**ATIC, Bifunctional purine biosynthesis protein ATIC, Gallus gallus**

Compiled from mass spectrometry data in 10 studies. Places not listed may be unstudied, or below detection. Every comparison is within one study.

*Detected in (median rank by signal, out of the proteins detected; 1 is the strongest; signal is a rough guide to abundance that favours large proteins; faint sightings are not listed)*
liver: no. 28 of 3300 (2 studies, 16 to 39)
DT40 cells: no. 140 of 5100 (2 studies, 120 to 170)
DF-1 cells (Gallus gallus with Infectious bursal disease virus): no. 130 of 2900 (1 study)
skeletal muscle: no. 81 of 1000 (1 study)
DF-1 cells: no. 140 of 2800 (1 study)
midbrain: no. 230 of 5800 (1 study)
embryonic fibroblasts: no. 410 of 2300 (1 study)
blood plasma: no. 290 of 660 (1 study)
brain: no. 940 of 6300 (1 study)

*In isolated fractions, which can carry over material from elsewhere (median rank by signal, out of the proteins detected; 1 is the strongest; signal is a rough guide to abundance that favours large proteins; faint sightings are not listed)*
DT40 cells, chromatin: no. 380 of 4200 (1 study)

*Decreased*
resilient vs susceptible birds, 48 h after H7N1 HPAIV infection, in blood plasma of Ross 308 broiler chickens: 4.9× (n=2)

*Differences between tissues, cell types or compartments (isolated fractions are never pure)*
migrasomes (trypsin) vs cell body, in Gallus gallus embryo cells: 1.3× lower (n=2)